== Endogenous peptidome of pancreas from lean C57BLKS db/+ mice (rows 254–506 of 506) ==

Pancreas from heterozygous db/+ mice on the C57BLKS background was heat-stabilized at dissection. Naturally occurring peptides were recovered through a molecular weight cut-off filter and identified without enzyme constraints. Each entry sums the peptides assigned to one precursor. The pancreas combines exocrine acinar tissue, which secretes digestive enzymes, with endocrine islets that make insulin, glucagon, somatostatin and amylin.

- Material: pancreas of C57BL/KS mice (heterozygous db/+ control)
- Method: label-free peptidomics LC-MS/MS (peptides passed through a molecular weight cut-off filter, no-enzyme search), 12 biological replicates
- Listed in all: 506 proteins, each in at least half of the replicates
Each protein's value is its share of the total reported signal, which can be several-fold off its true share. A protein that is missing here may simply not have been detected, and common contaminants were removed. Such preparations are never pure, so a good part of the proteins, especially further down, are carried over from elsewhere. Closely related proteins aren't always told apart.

Rank	Symbol	Accession	Description	Abundance (ppm)	Seen in	Known location
254	Tfg	Q9Z1A1	TFG protein	160	12/12	
255	Eif3a	P23116	Eukaryotic translation initiation factor 3 subunit A	160	12/12	cytoplasm and cytoskeleton
256	Tmem41b	Q8K1A5	Transmembrane protein 41B	160	10/12	endoplasmic reticulum and endomembrane system
257	Ptms	Q9D0J8	Parathymosin	160	11/12	
258	Slc38a5	Q3U1J0	Sodium-coupled neutral amino acid transporter 5	160	10/12	cell membrane
259	Csrp1	P97315	Cysteine and glycine-rich protein 1	160	12/12	nucleus
260	Edf1	Q9JMG1	Endothelial differentiation-related factor 1	160	12/12	cytoplasm and nucleus
261	Cd163	Q2VLH6	Scavenger receptor cysteine-rich type 1 protein M130	160	12/12	secreted and cell membrane
262	H4c1	P62806	Histone H4	150	11/12	nucleus and chromosome
263	Wipi2	Q80W47	WD repeat domain phosphoinositide-interacting protein 2	150	12/12	preautophagosomal structure membrane
264	Serpinb6	Q60854	Serpin B6	150	12/12	cytoplasm
265	Hspb1	P14602	Heat shock protein beta-1	150	11/12	cytoplasm and nucleus
266	Bsg	P18572	Basigin	150	12/12	cell membrane and photoreceptor inner segment
267	Ddost	O54734	Dolichyl-diphosphooligosaccharide--protein glycosyltransferase 48 kDa subunit	150	12/12	endoplasmic reticulum
268	Tpd52l1	O54818	Tumor protein D53	140	12/12	
269	Cbs	Q91WT9	Cystathionine beta-synthase	140	12/12	cytoplasm and nucleus
270	Rpl37a	P61514	Large ribosomal subunit protein eL43	140	11/12	cytoplasm
271	Gvin1	Q80SU7	Interferon-induced very large GTPase 1	140	12/12	cytoplasm and cytosol
272	Fth1	P09528	Ferritin heavy chain	130	12/12	cytoplasm and cytoplasmic vesicle
273	Smim13	E9Q942	Small integral membrane protein 13	130	12/12	membrane
274	Slc7a8	Q9QXW9	Large neutral amino acids transporter small subunit 2	130	12/12	cell membrane and basolateral cell membrane
275	Chmp2a	Q9DB34	Charged multivesicular body protein 2a	130	12/12	late endosome membrane and cytoplasm
276	Copb2	O55029	Coatomer subunit beta'	130	11/12	cytoplasm and cytosol
277	Prss3	Q792Z0	trypsin	120	12/12	
278	Tmem214	Q8BM55	Transmembrane protein 214	120	11/12	endoplasmic reticulum
279	Myadm	O35682	Myeloid-associated differentiation marker	120	12/12	membrane
280	Hmgb2	P30681	High mobility group protein B2	120	10/12	nucleus and chromosome
281	Appl2	Q8K3G9	DCC-interacting protein 13-beta	120	12/12	early endosome membrane and nucleus
282	Ppib	P24369	Peptidyl-prolyl cis-trans isomerase B	120	12/12	endoplasmic reticulum and melanosome
283	B2m	P01887	Beta-2-microglobulin	120	12/12	secreted
284	Ptprn2	P80560	Receptor-type tyrosine-protein phosphatase N2	120	11/12	cytoplasmic vesicle and secretory vesicle membrane
285	Gpr108	Q91WD0	Protein GPR108	120	10/12	Golgi
286	Calu	O35887	Calumenin	110	11/12	endoplasmic reticulum and Golgi
287	Arf4/Arf5	P61750	ADP-ribosylation factor 4	110	11/12	Golgi and membrane
288	H1-3	P43277	Histone H1.3	110	12/12	nucleus and chromosome
289	Marcks	P26645	Myristoylated alanine-rich C-kinase substrate	110	11/12	cell membrane and cytoplasm
290	Tmem109	Q3UBX0	Voltage-gated monoatomic cation channel TMEM109	110	12/12	nucleus and endoplasmic reticulum
291	Ppp1cb	P62141	Serine/threonine-protein phosphatase PP1-beta catalytic subunit	110	11/12	cytoplasm and nucleus
292	Hist2h2aa1	Q6GSS7	Histone H2A type 2-A	110	9/12	nucleus and chromosome
293	Erp44	Q9D1Q6	Endoplasmic reticulum resident protein 44	110	10/12	endoplasmic reticulum
294	Ppie	Q9QZH3	Peptidyl-prolyl cis-trans isomerase E	100	8/12	nucleus
295	Ndufv3	Q8BK30	NADH dehydrogenase [ubiquinone] flavoprotein 3, mitochondrial	100	12/12	mitochondrion
296	Tpm1	F8WID5	Tropomyosin 1, alpha	100	11/12	
297	Rpl6	P47911	Large ribosomal subunit protein eL6	98	10/12	cytoplasm and cytosol
298	Ctrl	Q9ER05	Chymopasin	97	11/12	
299	Mif	P34884	Macrophage migration inhibitory factor	97	10/12	secreted and cytoplasm
300	Fkbp11	Q9D1M7	Peptidyl-prolyl cis-trans isomerase FKBP11	96	11/12	membrane
301	Sptbn1	Q62261	Spectrin beta chain, non-erythrocytic 1	95	11/12	cytoplasm and cytoskeleton
302	Npy	P57774	Pro-neuropeptide Y	95	11/12	secreted and cytoplasmic vesicle
303	Esd	Q9R0P3	S-formylglutathione hydrolase	94	10/12	cytoplasm and cytoplasmic vesicle
304	Slc3a2	P10852	Amino acid transporter heavy chain SLC3A2	92	12/12	apical cell membrane and cell membrane
305	Uqcrq	Q9CQ69	Cytochrome b-c1 complex subunit 8	89	11/12	mitochondrion
306	Rpn2	Q9DBG6	Dolichyl-diphosphooligosaccharide--protein glycosyltransferase subunit 2	88	12/12	endoplasmic reticulum
307	Psmc1	P62192	26S proteasome regulatory subunit 4	88	11/12	cytoplasm and nucleus
308	H2ac20	Q64523	Histone H2A type 2-C	88	7/12	nucleus and chromosome
309	Eif3f	Q9DCH4	Eukaryotic translation initiation factor 3 subunit F	88	10/12	cytoplasm
310	Rell1	Q8K2J7	RELT-like protein 1	86	11/12	cell membrane
311	Eif3b	Q8JZQ9	Eukaryotic translation initiation factor 3 subunit B	84	12/12	cytoplasm and stress granule
312	Retreg3	Q9CQV4	Reticulophagy regulator 3	84	9/12	endoplasmic reticulum
313	Cers2	Q924Z4	Ceramide synthase 2	84	12/12	endoplasmic reticulum
314	Pdia3	P27773	Protein disulfide-isomerase A3	84	11/12	endoplasmic reticulum and melanosome
315	Myl12b/Myl9	Q3THE2	Myosin regulatory light chain 12B	83	9/12	
316	Cd34	Q64314	Hematopoietic progenitor cell antigen CD34	83	11/12	membrane
317	Dnajb9	Q9QYI6	DnaJ homolog subfamily B member 9	83	11/12	endoplasmic reticulum
318	Nsfl1c	Q9CZ44	NSFL1 cofactor p47	83	12/12	nucleus and Golgi
319	Hmgn5	Q9JL35	High mobility group nucleosome-binding domain-containing protein 5	82	11/12	nucleus
320	Cox7c	P17665	Cytochrome c oxidase subunit 7C, mitochondrial	82	12/12	mitochondrion
321	Ywhae	P62259	14-3-3 protein epsilon	81	12/12	nucleus and cytoplasm
322	Atp5f1b	P56480	ATP synthase F(1) complex catalytic subunit beta, mitochondrial	81	11/12	mitochondrion
323	Nat8f1/Nat8b-ps	Q9JIZ0	N-acetyltransferase 8F1	80	12/12	membrane
324	Rpl5	P47962	Large ribosomal subunit protein uL18	80	11/12	cytoplasm and nucleus
325	Smpdl3a	P70158	Cyclic GMP-AMP phosphodiesterase SMPDL3A	80	11/12	secreted
326	Sfxn1	Q99JR1	Sideroflexin-1	79	12/12	mitochondrion
327	Reg3b	P35230	Regenerating islet-derived protein 3-beta	78	7/12	secreted
328	S100a11	P50543	Protein S100-A11	76	10/12	cytoplasm and nucleus
329	Crip1	P63254	Cysteine-rich protein 1	76	11/12	
330	Slc35c1	Q8BLX4	GDP-fucose transporter 1	76	9/12	Golgi
331	1810009J06Rik	Q9CPN7	RIKEN cDNA 1810009J06 gene	75	9/12	
332	Eif4b	Q8BGD9	Eukaryotic translation initiation factor 4B	74	12/12	
333	Jpt2	Q6PGH2	Jupiter microtubule associated homolog 2	73	8/12	cytoplasm and nucleus
334	Serpina3k	P07759	Serine protease inhibitor A3K	73	12/12	secreted
335	Erp27	Q9D8U3	Endoplasmic reticulum resident protein 27	71	12/12	endoplasmic reticulum
336	Pura	P42669	Transcriptional activator protein Pur-alpha	71	11/12	nucleus
337	Cmtm4	Q8CJ61	CKLF-like MARVEL transmembrane domain-containing protein 4	70	8/12	membrane
338	Sh3bgrl3	Q91VW3	SH3 domain-binding glutamic acid-rich-like protein 3	70	12/12	cytoplasm and cytosol
339	Gstm1	P10649	Glutathione S-transferase Mu 1	70	10/12	cytoplasm
340	Uqcr11	Q9CPX8	Cytochrome b-c1 complex subunit 10	69	11/12	mitochondrion
341	Sec16a	E9QAT4	Protein transport protein Sec16A	68	9/12	endoplasmic reticulum and Golgi
342	Pex39	Q9D727	Peroxisomal biogenesis factor 39	68	8/12	peroxisome
343	Tppp3	Q9CRB6	Tubulin polymerization-promoting protein family member 3	68	11/12	cytoplasm and cytoskeleton
344	Tubb4b/Tubb5/Tubb4a	P68372	Tubulin beta-4B chain	67	10/12	cytoplasm and cytoskeleton
345	Tmem238	A9JSM3	Transmembrane protein 238	67	10/12	membrane
346	Cdv3	A0A087WNP6	Carnitine deficiency-associated gene expressed in ventricle 3	66	12/12	
347	Rbm3	Q8BG13	RNA-binding protein 3	65	9/12	
348	Nucb1	Q02819	Nucleobindin-1	64	10/12	Golgi and cytoplasm
349	Nme2	Q01768	Nucleoside diphosphate kinase B	64	10/12	cytoplasm and cell projection
350	Vdac1	Q60932	Non-selective voltage-gated ion channel VDAC1	64	6/12	mitochondrion and cell membrane
351	Ecsit	Q9QZH6	Evolutionarily conserved signaling intermediate in Toll pathway, mitochondrial	63	11/12	cytoplasm and nucleus
352	Copg1	Q9QZE5	Coatomer subunit gamma-1	63	9/12	cytoplasm and cytosol
353	Ubxn4	Q8VCH8	UBX domain-containing protein 4	62	11/12	endoplasmic reticulum and nucleus
354	Ndufb11	O09111	NADH dehydrogenase [ubiquinone] 1 beta subcomplex subunit 11, mitochondrial	62	8/12	mitochondrion
355	Mia2	Q91ZV0	Melanoma inhibitory activity protein 2	61	12/12	endoplasmic reticulum
356	Tns1	E9Q0S6	Tensin-1	61	9/12	cell surface and cell junction
357	Rbm47	Q91WT8	RNA-binding protein 47	60	8/12	nucleus and cytoplasm
358	Hnrnpa3	Q8BG05	Heterogeneous nuclear ribonucleoprotein A3	60	10/12	nucleus
359	Clint1	Q99KN9	Clathrin interactor 1	60	11/12	cytoplasm and perinuclear region
360	Ywhaz	P63101	14-3-3 protein zeta/delta	58	10/12	cytoplasm and melanosome
361	Caprin1	Q60865	Caprin-1	58	11/12	cytoplasm and cytoplasmic ribonucleoprotein granule
362	Lmf2	Q8C3X8	Lipase maturation factor 2	58	10/12	endoplasmic reticulum
363	Chchd2	Q9D1L0	Coiled-coil-helix-coiled-coil-helix domain-containing protein 2	57	9/12	nucleus and mitochondrion
364	Hsp90ab1	P11499	Heat shock protein HSP 90-beta	57	9/12	cytoplasm and melanosome
365	Spcs3	Q6ZWQ7	Signal peptidase complex subunit 3	57	12/12	endoplasmic reticulum
366	Septin7	O55131	Septin-7	56	12/12	cytoplasm and chromosome
367	Nenf	Q9CQ45	Neudesin	56	9/12	secreted and extracellular space
368	Ap3s1	Q9DCR2	AP-3 complex subunit sigma-1	54	11/12	Golgi and cytoplasmic vesicle membrane
369	Rpl39/Rpl39l	P62892	Large ribosomal subunit protein eL39	54	11/12	cytoplasm
370	Phb2	O35129	Prohibitin-2	53	8/12	mitochondrion and cytoplasm
371	Pdyn	O35417	Proenkephalin-B	53	7/12	secreted
372	Pdxdc1	Q99K01	Pyridoxal-dependent decarboxylase domain-containing protein 1	53	9/12	
373	Hnrnpk	P61979	Heterogeneous nuclear ribonucleoprotein K	52	7/12	cytoplasm and nucleus
374	Ahnak	E9Q616	AHNAK nucleoprotein	52	10/12	
375	Atp6v1g1	Q9CR51	V-type proton ATPase subunit G 1	52	7/12	apical cell membrane
376	Reg1	P43137	Lithostathine-1	52	11/12	secreted
377	Tbca	P48428	Tubulin-specific chaperone A	51	8/12	cytoplasm and cytoskeleton
378	Pyurf	Q9D1C3	Protein preY, mitochondrial	50	6/12	mitochondrion
379	Rpl23	P62830	Large ribosomal subunit protein uL14	50	9/12	cytoplasm
380	Slc7a5	Q9Z127	Large neutral amino acids transporter small subunit 1	49	10/12	apical cell membrane and cell membrane
381	Copz2	Q9JHH9	Coatomer subunit zeta-2	49	11/12	cytoplasm and cytosol
382	Clptm1l	Q8BXA5	Lipid scramblase CLPTM1L	49	10/12	endoplasmic reticulum
383	Txn	P10639	Thioredoxin	48	10/12	nucleus and cytoplasm
384	Sars1	P26638	Serine--tRNA ligase, cytoplasmic	47	12/12	cytoplasm and nucleus
385	Slc11a2	P49282	Natural resistance-associated macrophage protein 2	47	7/12	Golgi and early endosome membrane
386	Klk14	Q8CGR5	Kallikrein-14	47	10/12	secreted and extracellular space
387	Slc16a1	P53986	Monocarboxylate transporter 1	45	8/12	cell membrane and basolateral cell membrane
388	Muc6	Q80T03	Mucin-6	45	6/12	secreted
389	Ctrc	Q3SYP2	Chymotrypsin-C	45	12/12	
390	Sgta	Q8BJU0	Small glutamine-rich tetratricopeptide repeat-containing protein alpha	45	12/12	cytoplasm and nucleus
391	Cnpy2	Q9QXT0	Protein canopy homolog 2	45	11/12	endoplasmic reticulum
392	Lrpprc	Q6PB66	Leucine-rich PPR motif-containing protein, mitochondrial	44	10/12	mitochondrion and nucleus
393	Ube2f	Q9CY34	NEDD8-conjugating enzyme UBE2F	44	8/12	
394	Fkbp2	P45878	Peptidyl-prolyl cis-trans isomerase FKBP2	44	9/12	endoplasmic reticulum
395	Ndufa3	Q9CQ91	NADH dehydrogenase [ubiquinone] 1 alpha subcomplex subunit 3	43	12/12	mitochondrion
396	Lzic	Q8K3C3	Protein LZIC	43	12/12	
397	Man2b2	O54782	Epididymis-specific alpha-mannosidase	42	9/12	secreted
398	Ndufb1	P0DN34	NADH dehydrogenase [ubiquinone] 1 beta subcomplex subunit 1	42	10/12	mitochondrion
399	Anp32a	O35381	Acidic leucine-rich nuclear phosphoprotein 32 family member A	42	12/12	nucleus and cytoplasm
400	Letm1	Q9Z2I0	Mitochondrial proton/calcium exchanger protein	41	7/12	mitochondrion
401	Cr1l	Q64735	Complement component receptor 1-like protein	41	8/12	membrane
402	Gp2	Q9D733	Pancreatic secretory granule membrane major glycoprotein GP2	41	10/12	zymogen granule membrane and secreted
403	Eif4ebp2	P70445	Eukaryotic translation initiation factor 4E-binding protein 2	41	12/12	cytoplasm and nucleus
404	Actmap/Enah	J3QPC3	Actin maturation protease	40	9/12	cytoplasm
405	Ddrgk1	Q80WW9	DDRGK domain-containing protein 1	40	8/12	endoplasmic reticulum
406	Slc16a7	O70451	Monocarboxylate transporter 2	40	7/12	cell membrane and cytoplasm
407	Ufm1	P61961	Ubiquitin-fold modifier 1	40	12/12	nucleus and cytoplasm
408	Tppp	Q7TQD2	Tubulin polymerization-promoting protein	39	9/12	Golgi and cytoplasm
409	Rpl23a	P62751	Large ribosomal subunit protein uL23	38	10/12	cytoplasm and nucleus
410	Arpp19	P56212	cAMP-regulated phosphoprotein 19	38	8/12	cytoplasm
411	Prdx5	P99029	Peroxiredoxin-5, mitochondrial	38	10/12	mitochondrion and cytoplasm
412	Reg2	Q08731	Lithostathine-2	37	7/12	secreted
413	Uqcrb	Q9D855	Cytochrome b-c1 complex subunit 7	37	8/12	mitochondrion
414	Ctnnb1	Q02248	Catenin beta-1	37	7/12	cytoplasm and nucleus
415	Srp68	Q8BMA6	Signal recognition particle subunit SRP68	36	10/12	cytoplasm and nucleus
416	Frzb	P97401	Secreted frizzled-related protein 3	36	7/12	secreted
417	Mpv17l	Q99MS3	Mpv17-like protein	36	9/12	peroxisome and cytoplasm
418	Gjb1	P28230	Gap junction beta-1 protein	36	8/12	cell membrane and cell junction
419	Rps7	P62082	Small ribosomal subunit protein eS7	35	9/12	cytoplasm and cytoskeleton
420	Tcf25	Q8R3L2	Ribosome quality control complex subunit TCF25	35	8/12	nucleus and cytoplasm
421	Syngr2	O55101	Synaptogyrin-2	35	8/12	cytoplasmic vesicle membrane and cytoplasmic vesicle
422	Igf2r	Q07113	Cation-independent mannose-6-phosphate receptor	35	9/12	Golgi and endosome membrane
423	Slc25a35/Slc25a34	Q5SWT3	Solute carrier family 25 member 35	35	9/12	mitochondrion
424	Apoa1	Q00623	Apolipoprotein A-I	34	7/12	secreted
425	Pcnp	Q6P8I4	PEST proteolytic signal-containing nuclear protein	33	11/12	nucleus
426	Atp5f1e	P56382	ATP synthase F(1) complex subunit epsilon, mitochondrial	33	7/12	mitochondrion
427	Fkbp4	P30416	Peptidyl-prolyl cis-trans isomerase FKBP4	33	8/12	cytoplasm and cytosol
428	Chmp1a	Q921W0	Charged multivesicular body protein 1a	33	9/12	cytoplasm and endosome membrane
429	Cxadr	P97792	Coxsackievirus and adenovirus receptor homolog	32	7/12	cell membrane and basolateral cell membrane
430	Rere	Q80TZ9	Arginine-glutamic acid dipeptide repeats protein	31	7/12	nucleus and pml body
431	Bcap31	Q61335	B-cell receptor-associated protein 31	31	9/12	endoplasmic reticulum
432	Rcc2	Q8BK67	Protein RCC2	31	8/12	nucleus and nucleolus
433	Kdsr	Q6GV12	3-ketodihydrosphingosine reductase	31	11/12	endoplasmic reticulum
434	Ssr2	Q9CPW5	Translocon-associated protein subunit beta	29	7/12	endoplasmic reticulum
435	Snap23	O09044	Synaptosomal-associated protein 23	29	8/12	cell membrane and synapse
436	Lgals1	P16045	Galectin-1	28	7/12	secreted and extracellular space
437	Ubqln2	Q9QZM0	Ubiquilin-2	28	11/12	cytoplasm and nucleus
438	Prdx1	P35700	Peroxiredoxin-1	28	8/12	cytoplasm
439	Paip2	Q9D6V8	Polyadenylate-binding protein-interacting protein 2	28	6/12	cytoplasm
440	Scpep1	Q920A5	Retinoid-inducible serine carboxypeptidase	28	11/12	secreted
441	Rpl3	P27659	Large ribosomal subunit protein uL3	28	7/12	nucleus and nucleolus
442	Rps15a	P62245	Small ribosomal subunit protein uS8	28	6/12	cytoplasm and nucleus
443	Ahsg	P29699	Alpha-2-HS-glycoprotein	27	7/12	secreted
444	Mecp2	Q9Z2D6	Methyl-CpG-binding protein 2	27	7/12	nucleus
445	H1-2	P15864	Histone H1.2	26	7/12	nucleus and chromosome
446	Hnrnpa2b1	O88569	Heterogeneous nuclear ribonucleoproteins A2/B1	26	8/12	nucleus and nucleoplasm
447	Spart	Q8R1X6	Spartin	26	6/12	cytoplasm and midbody
448	Fam174b	Q8K064	Membrane protein FAM174B	25	9/12	cell membrane and Golgi
449	Rpl8	P62918	Large ribosomal subunit protein uL2	25	6/12	cytoplasm
450	Idh2	P54071	Isocitrate dehydrogenase [NADP], mitochondrial	25	11/12	mitochondrion
451	Arfgap2	Q99K28	ADP-ribosylation factor GTPase-activating protein 2	25	6/12	cytoplasm and Golgi
452	Krtcap2	Q5RL79	Dolichyl-diphosphooligosaccharide--protein glycosyltransferase subunit KCP2	25	6/12	endoplasmic reticulum
453	Ralbp1	Q62172	RalA-binding protein 1	24	10/12	cell membrane and cytoplasm
454	Apoa4	P06728	Apolipoprotein A-IV	24	6/12	secreted
455	Sec61g	P60060	Protein transport protein Sec61 subunit gamma	24	9/12	endoplasmic reticulum
456	Tomm20	Q9DCC8	Mitochondrial import receptor subunit TOM20 homolog	24	12/12	mitochondrion
457	Dync1li1	Q8R1Q8	Cytoplasmic dynein 1 light intermediate chain 1	23	7/12	cytoplasm and chromosome
458	Lgmn	O89017	Legumain	23	8/12	lysosome
459	Psmb4	P99026	Proteasome subunit beta type-4	23	7/12	cytoplasm and nucleus
460	Pdlim1	O70400	PDZ and LIM domain protein 1	23	7/12	cytoplasm and cytoskeleton
461	Surf4	Q64310	Surfeit locus protein 4	22	9/12	endoplasmic reticulum and Golgi
462	Srpra	Q9DBG7	Signal recognition particle receptor subunit alpha	22	7/12	endoplasmic reticulum
463	Serpinh1	P19324	Serpin H1	22	8/12	endoplasmic reticulum
464	Tuba1a/Tuba1c/Tuba1b/…	P68369	Tubulin alpha-1A chain	22	8/12	cytoplasm and cytoskeleton
465	Try5	Q9QUK9	Trypsin-5	22	7/12	cytoplasmic vesicle and secretory vesicle
466	Larp1	Q6ZQ58	La-related protein 1	22	7/12	cytoplasm and cytoplasmic granule
467	Slc38a3	Q9DCP2	Sodium-coupled neutral amino acid transporter 3	22	6/12	cell membrane and basolateral cell membrane
468	Cks1b	P61025	Cyclin-dependent kinases regulatory subunit 1	21	10/12	
469	Map7	O88735	Ensconsin	21	9/12	cytoplasm and perinuclear region
470	Cox6b1	P56391	Cytochrome c oxidase subunit 6B1	21	6/12	mitochondrion
471	Cox4i1	P19783	Cytochrome c oxidase subunit 4 isoform 1, mitochondrial	20	6/12	mitochondrion
472	Uggt1	Q6P5E4	UDP-glucose:glycoprotein glucosyltransferase 1	20	8/12	endoplasmic reticulum
473	Mesd	Q9ERE7	LRP chaperone MESD	20	9/12	endoplasmic reticulum
474	Crip2	Q9DCT8	Cysteine-rich protein 2	20	11/12	
475	Pck2	Q8BH04	Phosphoenolpyruvate carboxykinase [GTP], mitochondrial	19	10/12	mitochondrion
476	Acadsb	Q9DBL1	Short/branched chain specific acyl-CoA dehydrogenase, mitochondrial	19	7/12	mitochondrion
477	Micos13	Q8R404	MICOS complex subunit MIC13	19	8/12	mitochondrion
478	Cox5b	P19536	Cytochrome c oxidase subunit 5B, mitochondrial	18	6/12	mitochondrion
479	Psmd4	O35226	26S proteasome non-ATPase regulatory subunit 4	18	9/12	
480	Arhgap1	Q5FWK3	Rho GTPase-activating protein 1	18	10/12	cytoplasm
481	Serpina1a	P07758	Alpha-1-antitrypsin 1-1	18	7/12	secreted
482	Hnrnpab	Q99020	Heterogeneous nuclear ribonucleoprotein A/B	17	8/12	nucleus and cytoplasm
483	Prrc1	Q3UPH1	Protein PRRC1	17	6/12	Golgi and cytoplasm
484	Srp72	E9Q740	Signal recognition particle subunit SRP72	17	7/12	
485	Plagl1	Q3UQW2	Pleiomorphic adenoma gene-like 1	15	9/12	
486	Dnajc8	Q6NZB0	DnaJ homolog subfamily C member 8	15	9/12	nucleus
487	Pip5k1a	P70182	Phosphatidylinositol 4-phosphate 5-kinase type-1 alpha	15	6/12	cell membrane and cytoplasm
488	Golga4	Q91VW5	Golgin subfamily A member 4	14	8/12	cytoplasm and Golgi
489	Rpl21	O09167	Large ribosomal subunit protein eL21	14	8/12	cytoplasm and cytosol
490	Ppt1	O88531	Palmitoyl-protein thioesterase 1	14	9/12	lysosome and secreted
491	Clns1a	Q61189	Methylosome subunit pICln	14	6/12	cytoplasm and cytosol
492	Ist1	Q9CX00	IST1 homolog	14	7/12	cytoplasmic vesicle and cytoplasm
493	M6pr	P24668	Cation-dependent mannose-6-phosphate receptor	13	6/12	lysosome
494	Mtpn	P62774	Myotrophin	12	6/12	cytoplasm and nucleus
495	Dsg2	O55111	Desmoglein-2	11	6/12	cell membrane and cell junction
496	mt-Nd2	P03893	NADH-ubiquinone oxidoreductase chain 2	11	8/12	mitochondrion
497	Ddx3x	Q62167	ATP-dependent RNA helicase DDX3X	11	6/12	cell membrane and nucleus
498	Banf1	O54962	Barrier-to-autointegration factor	11	6/12	nucleus and chromosome
499	Elapor1	A2AFS3	Endosome/lysosome-associated apoptosis and autophagy regulator 1	11	6/12	cell membrane and late endosome membrane
500	Dtnb	O70585	Dystrobrevin beta	8	8/12	cytoplasm and postsynaptic density
501	Ndufa8	Q9DCJ5	NADH dehydrogenase [ubiquinone] 1 alpha subcomplex subunit 8	7.4	6/12	mitochondrion
502	Tmpo	Q61029	Lamina-associated polypeptide 2, isoforms beta/delta/epsilon/gamma	7	6/12	nucleus and chromosome
503	Slc35a2	Q9R0M8	UDP-galactose translocator	6.8	6/12	Golgi
504	Eci2	Q9WUR2	Enoyl-CoA delta isomerase 2	6.7	6/12	mitochondrion and peroxisome
505	Ndufb3	Q9CQZ6	NADH dehydrogenase [ubiquinone] 1 beta subcomplex subunit 3	6.3	7/12	mitochondrion
506	H1-0	P10922	Histone H1.0	1.9	7/12	nucleus and chromosome